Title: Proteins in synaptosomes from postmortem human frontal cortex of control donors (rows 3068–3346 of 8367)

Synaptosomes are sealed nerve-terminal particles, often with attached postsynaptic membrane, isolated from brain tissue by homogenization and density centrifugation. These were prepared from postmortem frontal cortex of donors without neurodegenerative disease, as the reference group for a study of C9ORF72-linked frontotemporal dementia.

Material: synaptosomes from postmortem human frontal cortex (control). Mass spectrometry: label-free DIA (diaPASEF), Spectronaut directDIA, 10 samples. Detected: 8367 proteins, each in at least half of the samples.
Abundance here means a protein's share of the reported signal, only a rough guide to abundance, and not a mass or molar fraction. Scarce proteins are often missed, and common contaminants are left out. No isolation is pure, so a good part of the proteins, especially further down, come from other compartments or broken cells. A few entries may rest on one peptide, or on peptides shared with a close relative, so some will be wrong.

3068. STAM [Q92783] — 26 ppm, usual location: cytoplasm and early endosome membrane
3069. PUM1 [Q14671] — 26 ppm, usual location: cytoplasm and p-body
3070. MPV17 [P39210] — 26 ppm, usual location: mitochondrion
3071. MDK [P21741] — 26 ppm, usual location: secreted
3072. FAH [P16930] — 26 ppm
3073. RAB37 [Q96AX2] — 26 ppm, usual location: cytoplasmic vesicle and cell projection
3074. PRPSAP1 [Q14558] — 26 ppm
3075. CRYZL1 [O95825] — 26 ppm, usual location: early endosome
3076. DIAPH1 [O60610] — 26 ppm, usual location: cell membrane and cell projection
3077. ZNRF2 [Q8NHG8] — 26 ppm, usual location: endosome membrane and lysosome
3078. VPS39 [Q96JC1] — 26 ppm, usual location: cytoplasm and lysosome
3079. PI4K2A [Q9BTU6] — 26 ppm, usual location: Golgi and membrane raft
3080. KALRN [O60229] — 26 ppm, usual location: cytoplasm and cytoskeleton
3081. C4BPA [P04003] — 26 ppm, usual location: secreted
3082. PRICKLE2 [Q7Z3G6] — 26 ppm, usual location: nucleus
3083. PRELP [P51888] — 26 ppm, usual location: secreted and extracellular space
3084. HIGD2A [Q9BW72] — 26 ppm, usual location: mitochondrion
3085. PLAA [Q9Y263] — 26 ppm, usual location: nucleus and cytoplasm
3086. AACS [Q86V21] — 26 ppm, usual location: cytoplasm and cytosol
3087. NEMF [O60524] — 26 ppm, usual location: cytoplasm and cytosol
3088. UBE2D1 [P51668] — 26 ppm, usual location: cytoplasm
3089. CADPS2 [Q86UW7] — 26 ppm, usual location: cytoplasmic vesicle membrane and synapse
3090. SHISA7 [A6NL88] — 26 ppm, usual location: postsynaptic density membrane
3091. HMGN2 [P05204] — 26 ppm, usual location: nucleus and cytoplasm
3092. CALD1 [Q05682] — 26 ppm, usual location: cytoplasm and cytoskeleton
3093. TSC22D2 [O75157] — 26 ppm
3094. NIBAN1 [Q9BZQ8] — 26 ppm, usual location: cytoplasm and membrane
3095. LSM7 [Q9UK45] — 26 ppm, usual location: nucleus
3096. IGHM [P01871] — 26 ppm, usual location: secreted and cell membrane
3097. CLCN3 [P51790] — 26 ppm, usual location: early endosome membrane and late endosome membrane
3098. FMC1 [Q96HJ9] — 26 ppm, usual location: mitochondrion
3099. RLBP1 [P12271] — 26 ppm, usual location: cytoplasm
3100. CPLX1 [O14810] — 26 ppm, usual location: cytoplasm and cytosol
3101. ASPH [Q12797] — 26 ppm, usual location: endoplasmic reticulum and sarcoplasmic reticulum membrane
3102. EIF2B4 [Q9UI10] — 25 ppm, usual location: cytoplasm and cytosol
3103. AKR1C3 [P42330] — 25 ppm, usual location: cytoplasm
3104. TRA2B [P62995] — 25 ppm, usual location: nucleus
3105. IRGQ [Q8WZA9] — 25 ppm, usual location: lysosome and cytoplasmic vesicle
3106. FAM199X [Q6PEV8] — 25 ppm, detected in 9 of 10
3107. EFNB2 [P52799] — 25 ppm, usual location: cell membrane and cell junction
3108. MICU1 [Q9BPX6] — 25 ppm, usual location: mitochondrion
3109. H2BC26 [Q8N257] — 25 ppm, usual location: nucleus and chromosome
3110. HTATIP2 [Q9BUP3] — 25 ppm, usual location: cytoplasm
3111. GFER [P55789] — 25 ppm, usual location: mitochondrion and cytoplasm
3112. ZFYVE1 [Q9HBF4] — 25 ppm, usual location: Golgi and endoplasmic reticulum
3113. HARS2 [P49590] — 25 ppm, usual location: mitochondrion
3114. C9orf72 [Q96LT7] — 25 ppm, usual location: cytoplasm and nucleus
3115. RASAL1 [O95294] — 25 ppm
3116. MICU3 [Q86XE3] — 25 ppm, usual location: mitochondrion
3117. ASPHD2 [Q6ICH7] — 25 ppm, usual location: membrane
3118. EI24 [O14681] — 25 ppm, usual location: nucleus and cytoplasm
3119. MLYCD [O95822] — 25 ppm, usual location: cytoplasm and mitochondrion
3120. TRPV2 [Q9Y5S1] — 25 ppm, usual location: cell membrane and cytoplasm
3121. NID1 [P14543] — 25 ppm, usual location: secreted and extracellular space
3122. RFK [Q969G6] — 25 ppm, usual location: cytoplasm
3123. SELENOW [P63302] — 25 ppm, usual location: cytoplasm
3124. TTR [P02766] — 25 ppm, usual location: secreted and cytoplasm
3125. TECPR2 [O15040] — 25 ppm
3126. GTPBP1 [O00178] — 25 ppm, usual location: cytoplasm
3127. ARL15 [Q9NXU5] — 25 ppm
3128. REXO2 [Q9Y3B8] — 25 ppm, usual location: mitochondrion and cytoplasm
3129. VIPAS39 [Q9H9C1] — 25 ppm, usual location: cytoplasm and cytoplasmic vesicle
3130. BAG5 [Q9UL15] — 25 ppm
3131. EMC6 [Q9BV81] — 25 ppm, usual location: endoplasmic reticulum
3132. ACSL1 [P33121] — 25 ppm, usual location: mitochondrion and peroxisome
3133. SNRPB2 [P08579] — 25 ppm, usual location: nucleus
3134. ARFIP1 [P53367] — 25 ppm, usual location: Golgi
3135. TMX2 [Q9Y320] — 25 ppm, usual location: endoplasmic reticulum and mitochondrion
3136. MRPS15 [P82914] — 25 ppm, usual location: mitochondrion
3137. NAT8L [Q8N9F0] — 25 ppm, usual location: cytoplasm and microsome membrane
3138. CSNK1A1 [P48729] — 25 ppm, usual location: cytoplasm and cytoskeleton
3139. UBE2K [P61086] — 25 ppm, usual location: cytoplasm
3140. MRPL10 [Q7Z7H8] — 25 ppm, usual location: mitochondrion
3141. WBP11 [Q9Y2W2] — 25 ppm, usual location: nucleus and cytoplasm
3142. CHM [P24386] — 25 ppm, usual location: cytoplasm and cytosol
3143. SNX32 [Q86XE0] — 25 ppm
3144. DRG2 [P55039] — 25 ppm, usual location: nucleus and cytoplasm
3145. PHKA2 [P46019] — 25 ppm, usual location: cell membrane
3146. MACROD2 [A1Z1Q3] — 25 ppm, usual location: nucleus
3147. KCNH5 [Q8NCM2] — 25 ppm, usual location: membrane
3148. IGHG4 [P01861] — 25 ppm, usual location: secreted and cell membrane
3149. HECW1 [Q76N89] — 25 ppm, usual location: cytoplasm
3150. WARS2 [Q9UGM6] — 25 ppm, usual location: mitochondrion
3151. EIF3L [Q9Y262] — 25 ppm, usual location: cytoplasm
3152. PSME2 [Q9UL46] — 25 ppm
3153. LAMTOR2 [Q9Y2Q5] — 25 ppm, usual location: late endosome membrane and lysosome
3154. CNTNAP5 [Q8WYK1] — 25 ppm, usual location: membrane
3155. ABL2 [P42684] — 25 ppm, usual location: cytoplasm and cytoskeleton
3156. MSRA [Q9UJ68] — 25 ppm, usual location: mitochondrion and cytoplasm
3157. GGA3 [Q9NZ52] — 25 ppm, usual location: Golgi and endosome membrane
3158. GET1 [O00258] — 25 ppm, usual location: endoplasmic reticulum
3159. GPSM1 [Q86YR5] — 25 ppm, usual location: cytoplasm and cytosol
3160. PLEKHA5 [Q9HAU0] — 25 ppm, usual location: cytoplasm
3161. PRKAG2 [Q9UGJ0] — 25 ppm
3162. SERAC1 [Q96JX3] — 25 ppm, usual location: mitochondrion and endoplasmic reticulum
3163. SLC6A15 [Q9H2J7] — 25 ppm, usual location: membrane
3164. SNF8 [Q96H20] — 25 ppm, usual location: cytoplasm and endosome membrane
3165. CARNS1 [A5YM72] — 25 ppm
3166. CUL4B [Q13620] — 25 ppm, usual location: cytoplasm and nucleus
3167. ANXA3 [P12429] — 25 ppm
3168. PANK2 [Q9BZ23] — 25 ppm, usual location: mitochondrion and nucleus
3169. ABCB10 [Q9NRK6] — 25 ppm, usual location: mitochondrion
3170. ANKRD34A [Q69YU3] — 25 ppm
3171. DTYMK [P23919] — 25 ppm
3172. RBFOX1 [Q9NWB1] — 25 ppm, usual location: nucleus and cytoplasm
3173. SCG5 [P05408] — 25 ppm, usual location: secreted
3174. ADCY5 [O95622] — 25 ppm, usual location: cell membrane and cell projection
3175. PLXND1 [Q9Y4D7] — 25 ppm, usual location: cell membrane and cell projection
3176. MRPL37 [Q9BZE1] — 24 ppm, usual location: mitochondrion
3177. CPNE7 [Q9UBL6] — 24 ppm, usual location: cytoplasm and nucleus
3178. TIMM13 [Q9Y5L4] — 24 ppm, usual location: mitochondrion
3179. SYNGR2 [O43760] — 24 ppm, usual location: cytoplasmic vesicle membrane and cytoplasmic vesicle
3180. OSTC [Q9NRP0] — 24 ppm, usual location: endoplasmic reticulum and membrane
3181. ACP2 [P11117] — 24 ppm, usual location: lysosome
3182. GIMAP4 [Q9NUV9] — 24 ppm, usual location: cytoplasm and cytosol
3183. FKBP5 [Q13451] — 24 ppm, usual location: cytoplasm and nucleus
3184. MTERF4 [Q7Z6M4] — 24 ppm, usual location: mitochondrion
3185. CUL1 [Q13616] — 24 ppm
3186. DPM3 [Q9P2X0] — 24 ppm, usual location: endoplasmic reticulum
3187. KAZN [Q674X7] — 24 ppm, usual location: cytoplasm and cytoskeleton
3188. RBM39 [Q14498] — 24 ppm, usual location: nucleus
3189. PPIP5K1 [Q6PFW1] — 24 ppm, usual location: cytoplasm and cytosol
3190. ZNF365 [Q70YC5] — 24 ppm, usual location: cytoplasm and cytoskeleton
3191. SRP54 [P61011] — 24 ppm, usual location: nucleus and cytoplasm
3192. PRMT8 [Q9NR22] — 24 ppm, usual location: cell membrane
3193. LMO7 [Q8WWI1] — 24 ppm
3194. HMGCL [P35914] — 24 ppm, usual location: mitochondrion and peroxisome
3195. CACNA1B [Q00975] — 24 ppm, usual location: membrane
3196. METTL26 [Q96S19] — 24 ppm
3197. INSR [P06213] — 24 ppm, usual location: cell membrane and late endosome
3198. SCFD1 [Q8WVM8] — 24 ppm, usual location: cytoplasm and endoplasmic reticulum
3199. IPO7 [O95373] — 24 ppm, usual location: cytoplasm and nucleus
3200. ALDH1B1 [P30837] — 24 ppm, usual location: mitochondrion
3201. QPCTL [Q9NXS2] — 24 ppm, usual location: Golgi
3202. AGFG2 [O95081] — 24 ppm
3203. LPCAT1 [Q8NF37] — 24 ppm, usual location: endoplasmic reticulum and Golgi
3204. GORASP2 [Q9H8Y8] — 24 ppm, usual location: Golgi and endoplasmic reticulum
3205. SLC25A36 [Q96CQ1] — 24 ppm, usual location: mitochondrion
3206. MAP2K7 [O14733] — 24 ppm, usual location: nucleus and cytoplasm
3207. RAB33A [Q14088] — 24 ppm, usual location: cell membrane
3208. PPM1B [O75688] — 24 ppm, usual location: cytoplasm and cytosol
3209. VPS33B [Q9H267] — 24 ppm, usual location: late endosome membrane and lysosome
3210. SNAP29 [O95721] — 24 ppm, usual location: cytoplasm and Golgi
3211. TMED2 [Q15363] — 24 ppm, usual location: cytoplasmic vesicle membrane and cytoplasmic vesicle
3212. AP3B1 [O00203] — 24 ppm, usual location: cytoplasmic vesicle and clathrin-coated vesicle membrane
3213. NSDHL [Q15738] — 24 ppm, usual location: endoplasmic reticulum and lipid droplet
3214. AURKAIP1 [Q9NWT8] — 24 ppm, usual location: mitochondrion and nucleus
3215. RBM14 [Q96PK6] — 24 ppm, usual location: nucleus and nucleolus
3216. SSRP1 [Q08945] — 24 ppm, usual location: nucleus and nucleolus
3217. IGHD [P01880] — 24 ppm, usual location: secreted and cell membrane
3218. IGHV1-3 [A0A0C4DH29] — 24 ppm, usual location: secreted and cell membrane
3219. PSMB7 [Q99436] — 24 ppm, usual location: cytoplasm and nucleus
3220. BCAT1 [P54687] — 24 ppm, usual location: cytoplasm
3221. CYBC1 [Q9BQA9] — 24 ppm, usual location: endoplasmic reticulum
3222. GABRA3 [P34903] — 24 ppm, usual location: postsynaptic cell membrane and cell membrane
3223. RBM12 [Q9NTZ6] — 24 ppm, usual location: nucleus
3224. RUFY1 [Q96T51] — 24 ppm, usual location: early endosome membrane
3225. SUOX [P51687] — 24 ppm, usual location: mitochondrion
3226. TMTC1 [Q8IUR5] — 24 ppm, usual location: membrane and endoplasmic reticulum
3227. RNF121 [Q9H920] — 24 ppm, usual location: endoplasmic reticulum
3228. SYT3 [Q9BQG1] — 24 ppm, usual location: cell membrane and cytoplasmic vesicle
3229. SFXN4 [Q6P4A7] — 24 ppm, usual location: mitochondrion
3230. NRSN1 [Q8IZ57] — 24 ppm, usual location: membrane and cell projection
3231. CD38 [P28907] — 24 ppm, usual location: cell surface and membrane
3232. NUAK1 [O60285] — 24 ppm, usual location: nucleus and cytoplasm
3233. CCDC88A [Q3V6T2] — 24 ppm, usual location: cell membrane and cytoplasm
3234. ERMN [Q8TAM6] — 24 ppm, usual location: cytoplasm and cytoskeleton
3235. CACNG8 [Q8WXS5] — 24 ppm, usual location: cell membrane and postsynaptic density membrane
3236. OSBPL2 [Q9H1P3] — 24 ppm, usual location: cytoplasm and cytosol
3237. DAP3 [P51398] — 24 ppm, usual location: mitochondrion
3238. CACHD1 [Q5VU97] — 24 ppm, usual location: membrane
3239. CDK14 [O94921] — 24 ppm, usual location: cell membrane and cytoplasm
3240. FBXL20 [Q96IG2] — 24 ppm, usual location: cytoplasm
3241. INPP1 [P49441] — 24 ppm
3242. JUP [P14923] — 24 ppm, usual location: cell junction and adherens junction
3243. UBA3 [Q8TBC4] — 24 ppm
3244. MRPL24 [Q96A35] — 24 ppm, usual location: mitochondrion
3245. GRIA1 [P42261] — 24 ppm, usual location: cell membrane and endoplasmic reticulum
3246. TNPO2 [O14787] — 24 ppm, usual location: cytoplasm and nucleus
3247. KIF1B [O60333] — 24 ppm, usual location: cytoplasm and cytoskeleton
3248. CCDC51 [Q96ER9] — 24 ppm, usual location: mitochondrion
3249. SYNE1 [Q8NF91] — 24 ppm, usual location: nucleus and cytoplasm
3250. MRPS22 [P82650] — 24 ppm, usual location: mitochondrion
3251. IGBP1 [P78318] — 24 ppm, usual location: cytoplasm
3252. PLEKHO2 [Q8TD55] — 24 ppm
3253. PSD2 [Q9BQI7] — 24 ppm, usual location: cell membrane and cell projection
3254. RAPGEF6 [Q8TEU7] — 24 ppm, usual location: cytoplasm and cell membrane
3255. CORO6 [Q6QEF8] — 24 ppm
3256. NDUFA1 [O15239] — 24 ppm, usual location: mitochondrion
3257. R3HDM2 [Q9Y2K5] — 24 ppm, usual location: nucleus
3258. MTIF2 [P46199] — 24 ppm, usual location: mitochondrion
3259. PLEKHG3 [A1L390] — 24 ppm, usual location: cytoplasm and cytoskeleton
3260. FNBP1 [Q96RU3] — 24 ppm, usual location: cytoplasm and cytoskeleton
3261. SMPD1 [P17405] — 23 ppm, usual location: lysosome and lipid droplet
3262. SLC16A1 [P53985] — 23 ppm, usual location: cell membrane and basolateral cell membrane
3263. UROD [P06132] — 23 ppm, usual location: cytoplasm and cytosol
3264. PLXNC1 [O60486] — 23 ppm, usual location: membrane
3265. STK24 [Q9Y6E0] — 23 ppm, usual location: cytoplasm and nucleus
3266. CRPPA [A4D126] — 23 ppm, usual location: cytoplasm and cytosol
3267. RPS6KA3 [P51812] — 23 ppm, usual location: nucleus and cytoplasm
3268. HECTD4 [Q9Y4D8] — 23 ppm, usual location: membrane
3269. MRRF [Q96E11] — 23 ppm, usual location: mitochondrion
3270. WHAMM [Q8TF30] — 23 ppm, usual location: cytoplasm and endoplasmic reticulum
3271. SYVN1 [Q86TM6] — 23 ppm, usual location: endoplasmic reticulum
3272. LARP6 [Q9BRS8] — 23 ppm, usual location: cytoplasm and nucleus
3273. KCNA2 [P16389] — 23 ppm, usual location: cell membrane and membrane
3274. CCDC47 [Q96A33] — 23 ppm, usual location: endoplasmic reticulum and rough endoplasmic reticulum membrane
3275. PZP [P20742] — 23 ppm, usual location: secreted
3276. UCHL3 [P15374] — 23 ppm, usual location: cytoplasm
3277. NPC2 [P61916] — 23 ppm, usual location: secreted and endoplasmic reticulum
3278. DENND1A [Q8TEH3] — 23 ppm, usual location: cytoplasmic vesicle and clathrin-coated vesicle membrane
3279. LNPEP [Q9UIQ6] — 23 ppm, usual location: cell membrane and secreted
3280. UBE3A [Q05086] — 23 ppm, usual location: cytoplasm and nucleus
3281. SNX17 [Q15036] — 23 ppm, usual location: cytoplasm and early endosome
3282. MAGI1 [Q96QZ7] — 23 ppm, usual location: cell junction and tight junction
3283. FBXO44 [Q9H4M3] — 23 ppm
3284. BBOX1 [O75936] — 23 ppm, usual location: cytoplasm
3285. GUCY1A1 [Q02108] — 23 ppm, usual location: cytoplasm
3286. BOLA2 [Q9H3K6] — 23 ppm, usual location: cytoplasm and nucleus
3287. DDHD2 [O94830] — 23 ppm, usual location: cytoplasm and cytosol
3288. SKIC2 [Q15477] — 23 ppm, usual location: nucleus and cytoplasm
3289. SRSF5 [Q13243] — 23 ppm, usual location: nucleus
3290. BRINP1 [O60477] — 23 ppm, usual location: cytoplasm
3291. PTCD3 [Q96EY7] — 23 ppm, usual location: mitochondrion
3292. EIF3H [O15372] — 23 ppm, usual location: cytoplasm
3293. OSBPL10 [Q9BXB5] — 23 ppm, usual location: cytoplasm and cytoskeleton
3294. CHN2 [P52757] — 23 ppm, usual location: membrane
3295. RGS14 [O43566] — 23 ppm, usual location: nucleus and pml body
3296. PPP6C [O00743] — 23 ppm, usual location: mitochondrion and cytoplasm
3297. TRMT10C [Q7L0Y3] — 23 ppm, usual location: mitochondrion
3298. PRPS2 [P11908] — 23 ppm
3299. ATP2C1 [P98194] — 23 ppm, usual location: Golgi
3300. IGKV3-15 [P01624] — 23 ppm, usual location: secreted and cell membrane
3301. KCNC2 [Q96PR1] — 23 ppm, usual location: cell membrane and membrane
3302. ANKS1A [Q92625] — 23 ppm, usual location: cytoplasm and cell projection
3303. SRSF10 [O75494] — 23 ppm, usual location: nucleus and cytoplasm
3304. SLC9A1 [P19634] — 23 ppm, usual location: cell membrane and basolateral cell membrane
3305. SDE2 [Q6IQ49] — 23 ppm, usual location: nucleus and cytoplasm
3306. HNRNPUL2 [Q1KMD3] — 23 ppm, usual location: nucleus
3307. METAP2 [P50579] — 23 ppm, usual location: cytoplasm
3308. PIK3R1 [P27986] — 23 ppm
3309. PNP [P00491] — 23 ppm, usual location: cytoplasm
3310. DET1 [Q7L5Y6] — 23 ppm, detected in 9 of 10, usual location: nucleus
3311. NFU1 [Q9UMS0] — 23 ppm, usual location: mitochondrion and cytoplasm
3312. LRRC7 [Q96NW7] — 23 ppm, usual location: cytoplasm and postsynaptic density
3313. JPH4 [Q96JJ6] — 23 ppm, usual location: cell membrane and endoplasmic reticulum
3314. PDE6D [O43924] — 23 ppm, usual location: cytoplasm and cytosol
3315. RABGGTA [Q92696] — 23 ppm
3316. SAMD14 [Q8IZD0] — 23 ppm
3317. RAD23B [P54727] — 23 ppm, usual location: nucleus and cytoplasm
3318. TRIM32 [Q13049] — 23 ppm, usual location: cytoplasm and mitochondrion
3319. EFNB3 [Q15768] — 23 ppm, usual location: membrane
3320. CABP1 [Q9NZU7] — 23 ppm, usual location: cytoplasm and cytoskeleton
3321. NPC1 [O15118] — 23 ppm, usual location: late endosome membrane and lysosome
3322. ZFPL1 [O95159] — 23 ppm, usual location: Golgi
3323. STARD3NL [O95772] — 23 ppm, usual location: late endosome membrane
3324. C17orf100 [A8MU93] — 23 ppm
3325. GLCCI1 [Q86VQ1] — 23 ppm
3326. TSC1 [Q92574] — 23 ppm, usual location: lysosome and cytoplasm
3327. SGTA [O43765] — 23 ppm, usual location: cytoplasm and nucleus
3328. VGF [O15240] — 23 ppm, usual location: secreted and cytoplasmic vesicle
3329. PTPRF [P10586] — 23 ppm, usual location: membrane
3330. PDE4B [Q07343] — 23 ppm, usual location: cytoplasm and cell membrane
3331. RAB3D [O95716] — 23 ppm, usual location: cell membrane
3332. SAE1 [Q9UBE0] — 23 ppm, usual location: nucleus
3333. PACS2 [Q86VP3] — 23 ppm, usual location: endoplasmic reticulum and mitochondrion
3334. LUZP1 [Q86V48] — 23 ppm, usual location: cytoplasm and cytoskeleton
3335. GCFC2 [P16383] — 23 ppm, usual location: nucleus and nucleoplasm
3336. RSL1D1 [O76021] — 23 ppm, usual location: nucleus and nucleolus
3337. PCYT1B [Q9Y5K3] — 23 ppm, usual location: cytoplasm and endoplasmic reticulum
3338. MCAM [P43121] — 23 ppm, usual location: membrane
3339. EIF4G3 [O43432] — 23 ppm
3340. DIS3L [Q8TF46] — 23 ppm, detected in 8 of 10, usual location: cytoplasm
3341. OPALIN [Q96PE5] — 23 ppm, usual location: cell membrane
3342. TBC1D9B [Q66K14] — 23 ppm, usual location: membrane
3343. ADGRB1 [O14514] — 23 ppm, usual location: cell membrane and cell projection
3344. CLIP1 [P30622] — 23 ppm, usual location: cytoplasm and cytoskeleton
3345. CNKSR2 [Q8WXI2] — 23 ppm, usual location: cytoplasm and membrane
3346. TIAM2 [Q8IVF5] — 23 ppm, usual location: cytoplasm and cell projection